# wu:fj33a08 (Tubulin beta chain) in Danio rerio [Q6PE34]

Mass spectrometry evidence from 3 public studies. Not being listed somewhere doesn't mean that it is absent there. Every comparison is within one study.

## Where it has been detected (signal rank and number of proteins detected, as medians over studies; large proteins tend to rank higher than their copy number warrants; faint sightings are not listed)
• PAC2 cells — no. 31 of 6400 (1 study)
• eye — no. 270 of 560 (1 study)
• liver — no. 3100 of 5200 (1 study)